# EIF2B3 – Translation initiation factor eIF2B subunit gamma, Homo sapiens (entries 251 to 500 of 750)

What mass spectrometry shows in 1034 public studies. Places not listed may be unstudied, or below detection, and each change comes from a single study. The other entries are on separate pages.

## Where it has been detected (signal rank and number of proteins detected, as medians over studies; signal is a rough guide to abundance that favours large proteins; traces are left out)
* TT cells  no. 2300 of 8100 (1 study)
* PL-21 cells  no. 1900 of 5700 (1 study)
* head and neck squamous cell carcinoma tumor  no. 2500 of 9200 (1 study)
* renal proximal tubular epithelial cells (Homo sapiens with BK polyomavirus)  no. 2200 of 7500 (1 study)
* LPS141 cells  no. 2100 of 6600 (1 study)
* HEK293T cells  no. 1900 of 5500 (41 studies, middle half 1600 to 2200)
* A549-hACE2 cells (Homo sapiens with Severe acute respiratory syndrome coronavirus 2)  no. 2100 of 6700 (1 study)
* lymphoblastoid cells  no. 1600 of 3600 (2 studies, 1100 to 2000)
* NCI-H292 cells  no. 2000 of 6000 (1 study)
* KYSE-270 cells  no. 2400 of 8300 (1 study)
* KURAMOCHI cells  no. 1800 of 5100 (1 study)
* testis  no. 2000 of 5700 (1 study)
* pancreas  no. 1800 of 4500 (5 studies, 1600 to 2200)
* KM12L4a cells  no. 2000 of 5600 (1 study)
* enteroids  no. 2100 of 6300 (1 study)
* SNU-423 cells  no. 2100 of 6600 (1 study)
* skeletal muscle  no. 1600 of 3700 (6 studies, 380 to 3100)
* AC16 cells  no. 2100 of 6500 (2 studies, 1600 to 2600)
* renal proximal tubular epithelial cells  no. 2300 of 7500 (1 study)
* H1299 cells  no. 2200 of 7300 (3 studies, 730 to 2500)
* AMO-1 cells  no. 1900 of 5300 (1 study)
* induced pluripotent stem cells  no. 2300 of 7800 (13 studies, middle half 2100 to 2800)
* keratinocytes  no. 1700 of 4100 (6 studies, 1500 to 2000)
* hTERT RPE-1 cells  no. 2200 of 7100 (3 studies, 1900 to 2600)
* skin tumor  no. 2100 of 6500 (1 study)
* organotypic epidermis  no. 2200 of 6700 (1 study)
* A431/CCKBR cells  no. 1600 of 3500 (1 study)
* epidermis  no. 1300 of 2400 (2 studies, 1200 to 1500)
* SKOV3-IP1 cells  no. 2100 of 6300 (1 study)
* A549-hACE2 cells  no. 2200 of 6700 (1 study)
* PEER cells  no. 1500 of 3400 (1 study)
* AC16 cells (Homo sapiens with Severe acute respiratory syndrome coronavirus 2)  no. 1800 of 4400 (1 study)
* EGI-1 cells  no. 2000 of 5800 (1 study)
* tumor  no. 2100 of 6200 (1 study)
* A375R cells  no. 2000 of 5600 (1 study)
* SNU-C5 cells (Homo sapiens with Escherichia coli)  no. 2500 of 9100 (1 study)
* dermal fibroblasts  no. 2000 of 5700 (8 studies, middle half 1800 to 2200)
* RD cells (Homo sapiens with Enterovirus A71)  no. 1400 of 2600 (1 study)
* KMS-34 cells  no. 1800 of 4700 (1 study)
* ML-2 cells  no. 2000 of 5800 (1 study)
* neural progenitor cells  no. 2300 of 7300 (3 studies, 2000 to 2800)
* 451Lu cells  no. 1700 of 4000 (1 study)
* telencephalic organoids  no. 2100 of 5900 (1 study)
* BLM cells  no. 2400 of 7700 (1 study)
* LOUCY cells  no. 1600 of 3600 (1 study)
* pericytes  no. 2200 of 6500 (1 study)
* PANC-1 and stellate cell co-culture  no. 1300 of 2200 (1 study)
* DLD-1 cells  no. 1800 of 4200 (8 studies, middle half 1600 to 1900)
* germinal vesicle oocytes  no. 2100 of 6000 (1 study)
* endometrium  no. 1700 of 4000 (1 study)
* RKO cells  no. 2000 of 5600 (8 studies, middle half 1900 to 2200)
* OPM-2 cells  no. 2400 of 8100 (1 study)
* AML cells  no. 2100 of 5800 (4 studies, 1600 to 4000)
* A549-ACE2 cells (Homo sapiens with Severe acute respiratory syndrome coronavirus 2)  no. 2000 of 5700 (3 studies, 1800 to 2400)
* ovarian tumor  no. 2300 of 7300 (3 studies, 2100 to 2500)
* synovial fibroblasts  no. 2100 of 6000 (1 study)
* AML blasts  no. 2100 of 5800 (2 studies, 1100 to 3100)
* 22Rv1 cells  no. 2000 of 5600 (6 studies, 1900 to 2500)
* HepG2 cells  no. 2100 of 6200 (19 studies, middle half 1900 to 2500)
* giant cell tumor of bone cells  no. 2300 of 7000 (1 study)
* tumor pericytes  no. 2000 of 5600 (1 study)
* HLE-B3 cells  no. 1900 of 4600 (1 study)
* prostate tumor orthograft (Homo sapiens with Mus musculus)  no. 1500 of 3000 (1 study)
* A549-ACE2 cells  no. 2100 of 5700 (3 studies, 1800 to 2200)
* HPNE cells  no. 1900 of 4900 (1 study)
* HaCaT cells  no. 2100 of 5800 (5 studies, 1300 to 2300)
* SUP-T1 cells  no. 1500 of 3100 (1 study)
* Huh1 cells  no. 2100 of 5900 (2 studies, 2000 to 2200)
* SCC13 cells  no. 1800 of 4400 (1 study)
* OVCAR-8 cells  no. 2200 of 6300 (2 studies, 1700 to 2700)
* HPB-ALL cells  no. 1600 of 3200 (1 study)
* U251 cells  no. 2000 of 5400 (3 studies, 2000 to 4500)
* leukemic stem/progenitor cells  no. 2500 of 7800 (1 study)
* ovarian clear cell carcinoma cells  no. 2200 of 6100 (1 study)
* hepatic stellate cells  no. 2200 of 6400 (1 study)
* iPS cells  no. 2300 of 7100 (2 studies, 1800 to 2800)
* SeAx cells  no. 1600 of 3500 (1 study)
* cardiac fibroblasts  no. 1700 of 3900 (1 study)
* SW480 and SW620 cells  no. 1700 of 3700 (1 study)
* SNU-C5 cells  no. 2500 of 8000 (1 study)
* ALL-SIL cells  no. 1600 of 3300 (1 study)
* cultured adipocytes  no. 2200 of 6000 (1 study)
* SK-MEL-147 cells  no. 2500 of 8000 (1 study)
* trophoblast stem cells  no. 2000 of 5200 (2 studies, 1800 to 2200)
* HPAF-II cells  no. 2000 of 4900 (1 study)
* monocyte-derived macrophages  no. 2100 of 5700 (6 studies, 1300 to 3900)
* SK-MEL-2 cells  no. 2300 of 6600 (1 study)
* NT2-D1 cells  no. 2000 of 4800 (1 study)
* C1R cells  no. 1300 of 2200 (1 study)
* OKF6/TERT1 cells  no. 1800 of 4100 (1 study)
* VL-17A cells  no. 2200 of 6100 (1 study)
* iPSC-derived neural cells  no. 2600 of 8300 (1 study)
* H4 neuroglioma cells  no. 1700 of 3500 (1 study)
* coronary artery endothelial cells  no. 2000 of 4700 (3 studies, 1900 to 2100)
* OMM2.5 cells  no. 1700 of 3400 (1 study)
* Huh7 cells  no. 2400 of 7400 (9 studies, middle half 2400 to 2700)
* NCI-H2030 cells  no. 2200 of 5600 (2 studies, 2000 to 2300)
* A549 cells  no. 2300 of 6500 (24 studies, middle half 2100 to 2800)
* iPSC-derived cardiac cells  no. 2400 of 6800 (1 study)
* BT-474 cells  no. 2200 of 5800 (4 studies, 1700 to 2500)
* colorectal tumor  no. 2600 of 8000 (2 studies, 2400 to 2800)
* HCCLM3 cells  no. 2200 of 5800 (1 study)
* pancreatic tumor  no. 2600 of 8200 (2 studies, 2500 to 2800)
* hESC-derived organoids  no. 2400 of 7200 (1 study)
* SKM-1 cells  no. 2200 of 6000 (1 study)
* dentate gyrus  no. 2000 of 4900 (1 study)
* Hep3B2.1-7 cells  no. 2400 of 6600 (1 study)
* breast  no. 2400 of 6600 (2 studies, 2300 to 2500)
* pancreatic cancer cells  no. 2400 of 7000 (2 studies, 2200 to 2700)
* epidermis of skin equivalent  no. 1800 of 3700 (1 study)
* cortical organoids  no. 2000 of 4900 (4 studies, 1600 to 2200)
* bone marrow mesenchymal progenitor cells  no. 1700 of 3500 (1 study)
* iPSC-derived midbrain dopaminergic neurons  no. 2400 of 6800 (2 studies, 1700 to 3200)
* H4 cells  no. 2100 of 5100 (1 study)
* cardiac organoids  no. 2100 of 5200 (2 studies, 1900 to 2400)
* bone marrow mesenchymal stem cells  no. 2200 of 5500 (2 studies, 1900 to 2500)
* ARPE-19 cells  no. 2400 of 6600 (2 studies, 2200 to 2500)
* PNT1A cells  no. 2100 of 5300 (1 study)
* HFF-1 cells  no. 2000 of 4700 (4 studies, 1800 to 2200)
* iPSC-derived macrophages  no. 2100 of 5300 (3 studies, 1300 to 2200)
* teratoma  no. 1700 of 3400 (1 study)
* pericytes (Homo sapiens with Severe acute respiratory syndrome coronavirus 2)  no. 2400 of 6500 (1 study)
* NB1 cells  no. 2700 of 8300 (2 studies, 2300 to 3100)
* colorectal cancer organoids  no. 2400 of 6300 (2 studies, 2300 to 2400)
* umbilical vein endothelial cells  no. 2200 of 5600 (4 studies, 1300 to 3700)
* MCF-7 cells  no. 2200 of 5400 (25 studies, middle half 1600 to 2500)
* esophagus  no. 2300 of 5800 (3 studies, 2100 to 2400)
* UPMD2 cells  no. 1700 of 3200 (1 study)
* embryonic stem cells  no. 2500 of 7200 (5 studies, 1500 to 3200)
* naive T cells  no. 2200 of 5400 (1 study)
* DU145 cells  no. 2400 of 6200 (2 studies, 1600 to 3100)
* PC-3 and PC-3M cells  no. 1500 of 2600 (1 study)
* synovial membrane  no. 2500 of 7000 (1 study)
* heart left ventricle  no. 2200 of 5500 (3 studies, 2000 to 2600)
* pericytes (Homo sapiens with Human immunodeficiency virus 1 with Severe acute respiratory syndrome coronavirus 2)  no. 2400 of 6500 (1 study)
* neuroblastoma cells  no. 1900 of 3800 (1 study)
* HGEK-16 gingival keratinocytes (Homo sapiens with Aggregatibacter aphrophilus)  no. 1700 of 3300 (1 study)
* NCI-H1650 cells  no. 1700 of 3300 (1 study)
* Patu-T cells  no. 1600 of 2800 (1 study)
* Ishikawa cells  no. 2200 of 5400 (2 studies, 2000 to 2400)
* LN-229 cells  no. 1600 of 2900 (1 study)
* bronchial epithelial cells  no. 2000 of 4600 (2 studies, 1800 to 2300)
* HFFF-TERT fibroblasts  no. 2500 of 6900 (2 studies, 2400 to 2600)
* blood platelets  no. 1800 of 3700 (2 studies, 1600 to 2100)
* skin fibroblasts  no. 1900 of 4100 (9 studies, middle half 1700 to 2000)
* kidney tubular epithelial cells  no. 2900 of 9200 (1 study)
* granulosa cells  no. 2100 of 4600 (3 studies, 1600 to 2100)
* THP-1 macrophages  no. 2100 of 4900 (7 studies, 1600 to 2500)
* MOLT-16 cells  no. 1800 of 3400 (1 study)
* temporal cortex  no. 2100 of 4800 (2 studies, 1800 to 2400)
* A549-ACE2 cells (Homo sapiens with Severe acute respiratory syndrome-related coronavirus)  no. 2300 of 5700 (1 study)
* iPSC-derived cardiomyocytes  no. 2400 of 6100 (6 studies, 1300 to 2700)
* ECRF24 cells  no. 1800 of 3300 (1 study)
* pancreatic duct-like organoids  no. 2200 of 5200 (2 studies, 1800 to 2600)
* iPSC-derived astrocytes  no. 2500 of 6900 (3 studies, 2100 to 2900)
* melanoma  no. 2600 of 7300 (3 studies, 1300 to 2800)
* dermal microvascular endothelial cells  no. 2500 of 6700 (2 studies, 1900 to 3100)
* A549 cells (Homo sapiens with Influenza B virus)  no. 2200 of 5300 (1 study)
* honeycomb cyst airway  no. 1800 of 3500 (1 study)
* A1847 cells  no. 2000 of 4400 (1 study)
* dermis  no. 1500 of 2500 (2 studies, 1200 to 1900)
* NB4 cells  no. 2200 of 4900 (2 studies, 2000 to 2300)
* HCC1937 cells  no. 2000 of 4100 (1 study)
* macrophages  no. 1900 of 3600 (2 studies, 1300 to 2400)
* SiHa cells (Homo sapiens with Human papillomavirus type 16)  no. 1900 of 3900 (1 study)
* A549 cells (Homo sapiens with Severe acute respiratory syndrome coronavirus 2)  no. 2100 of 4500 (3 studies, 920 to 2300)
* Huh7 cells (Homo sapiens with SARS coronavirus)  no. 2500 of 6500 (1 study)
* HFF-1 cells (Homo sapiens with Human betaherpesvirus 5)  no. 2200 of 5100 (1 study)
* HFFF-TERT fibroblasts (Homo sapiens with Vaccinia virus)  no. 2600 of 6900 (2 studies, 2400 to 2800)
* T cells  no. 2000 of 4000 (5 studies, 1500 to 3300)
* OCI-AML3 cells  no. 2000 of 4300 (3 studies, 1900 to 2400)
* BJ fibroblasts  no. 1600 of 2500 (1 study)
* olfactory neuroepithelial cells  no. 1700 of 2900 (1 study)
* LNCaP AI cells  no. 2600 of 6700 (1 study)
* T47D cells  no. 2300 of 5200 (6 studies, 1500 to 2700)
* LM3 cells  no. 2300 of 5300 (1 study)
* colon goblet cells  no. 2600 of 6800 (1 study)
* kidney  no. 2300 of 5400 (2 studies)
* LS180 cells  no. 3300 of 11000 (1 study)
* 2-cell embryo  no. 2500 of 6100 (1 study)
* jejunal enteroids  no. 2600 of 6700 (1 study)
* SEM cells  no. 2800 of 8100 (1 study)
* A-498 cells  no. 2300 of 5300 (2 studies, 2200 to 2400)
* primary hepatocytes  no. 2300 of 5400 (2 studies, 2300 to 2400)
* Caco-2 cells  no. 2300 of 5200 (5 studies, 2000 to 2900)
* cerebral organoids  no. 2500 of 6100 (7 studies, 1900 to 3400)
* SU.86.86 cells  no. 2800 of 7900 (1 study)
* hepatocyte spheroids  no. 1800 of 3400 (2 studies, 1800 to 1900)
* MDA-MB-415 cells  no. 2000 of 4000 (1 study)
* platelets  no. 1900 of 3500 (4 studies, 1600 to 2800)
* KM12C cells  no. 2600 of 6800 (1 study)
* HGEK-16 gingival keratinocytes (Homo sapiens with Aggregatibacter aphrophilus with Aggregatibacter actinomycetemcomitans)  no. 1800 of 3300 (1 study)
* prefrontal cortex  no. 3000 of 8500 (1 study)
* NCI-H1975 cells  no. 2900 of 7900 (1 study)
* left ventricle  no. 2400 of 5600 (4 studies, 2200 to 3300)
* SK-MEL-239 cells  no. 2200 of 4700 (1 study)
* DKFZ-BT66 cells  no. 2400 of 5700 (1 study)
* bone marrow mesenchymal stromal cells  no. 2200 of 4800 (2 studies, 2100 to 2400)
* MUTZ-3 cells  no. 2100 of 4200 (1 study)
* kidney tubulointerstitium  no. 2700 of 6800 (1 study)
* patient-derived glioblastoma cells  no. 2100 of 4100 (1 study)
* colon  no. 2200 of 4800 (3 studies, 2100 to 3000)
* brain microvascular endothelial cells  no. 2300 of 4900 (5 studies, 1700 to 2300)
* lung  no. 2500 of 5800 (5 studies, 1500 to 3400)
* DKFZ-BT40 cells  no. 2400 of 5600 (1 study)
* EBC-1 cells  no. 2700 of 7100 (1 study)
* acute myeloid leukemia cells  no. 2100 of 4300 (1 study)
* liver  no. 2300 of 5100 (11 studies, middle half 2200 to 2700)
* HGEK-16 gingival keratinocytes (Homo sapiens with Aggregatibacter actinomycetemcomitans)  no. 1900 of 3300 (1 study)
* induced hepatocytes  no. 2500 of 5900 (1 study)
* HCT116 cells  no. 2500 of 5700 (28 studies, middle half 2000 to 3000)
* A549 cells (Homo sapiens with Human adenovirus C serotype 5)  no. 2500 of 5600 (1 study)
* bronchial epithelial cells (Homo sapiens with Severe acute respiratory syndrome-related coronavirus)  no. 2400 of 5400 (1 study)
* Caco-2 cells (Homo sapiens with Severe acute respiratory syndrome coronavirus 2)  no. 2300 of 5100 (4 studies, 2100 to 3000)
* cartilage chondrocytes  no. 1800 of 3100 (1 study)
* dermal lymphatic endothelial cells  no. 2200 of 4600 (1 study)
* KM12SM cells  no. 2700 of 6700 (1 study)
* peripheral blood leukocytes  no. 2100 of 4100 (1 study)
* Caki-1 cells  no. 1900 of 3400 (1 study)
* nasal epithelium ALI culture  no. 2200 of 4300 (1 study)
* carotid atherosclerotic plaque  no. 2200 of 4400 (1 study)
* MDA-MB-231-LM2 cells  no. 2500 of 5600 (1 study)
* iPSC-derived podocytes  no. 1900 of 3400 (1 study)
* memory T cells  no. 2500 of 5500 (1 study)
* pluripotent stem cells  no. 2500 of 5600 (1 study)
* adipose-derived stem cells  no. 1800 of 3100 (1 study)
* GP2d cells  no. 2600 of 6200 (1 study)
* RPE1 cells  no. 2100 of 3800 (4 studies, 1800 to 2200)
* microglia  no. 2800 of 7200 (1 study)
* left atrium  no. 2400 of 5300 (1 study)
* tear fluid  no. 1900 of 3200 (2 studies, 1600 to 2200)
* internal thoracic artery endothelial cells  no. 1800 of 3000 (1 study)
* iPSC-derived cortical neurons  no. 2500 of 5500 (2 studies, 2300 to 2700)
* peripheral blood leukemia cells  no. 2500 of 5600 (3 studies, 2300 to 3200)
* nasal epithelium ALI culture (Homo sapiens with Severe acute respiratory syndrome coronavirus 2)  no. 2200 of 4300 (1 study)
* fibroblasts (Homo sapiens with Human betaherpesvirus 5)  no. 2800 of 6900 (1 study)
* UPMM3 cells  no. 1900 of 3200 (1 study)
* blastocyst  no. 2600 of 5800 (1 study)
* bronchial epithelial cells (Homo sapiens with Severe acute respiratory syndrome coronavirus 2)  no. 2500 of 5400 (1 study)
* hematopoietic stem cells  no. 2000 of 3500 (1 study)
* HT-1080 cells  no. 2400 of 5000 (5 studies, 2200 to 3200)
* WPMY-1 cells  no. 1900 of 3100 (1 study)
* gastric cancer cell lines  no. 3000 of 7500 (1 study)
* HGEK-16 gingival keratinocytes  no. 1900 of 3100 (1 study)
* Calu-3 cells  no. 3000 of 7400 (2 studies, 2300 to 3600)
* IMR-32 cells  no. 1900 of 3200 (1 study)
* SK-OV-3 cells  no. 2400 of 4900 (2 studies, 1600 to 3200)
* stratum corneum  no. 2000 of 3500 (1 study)
* BT-20 cells  no. 2700 of 6000 (2 studies, 2600 to 2800)
* limbal epithelial stem cells  no. 2200 of 4100 (1 study)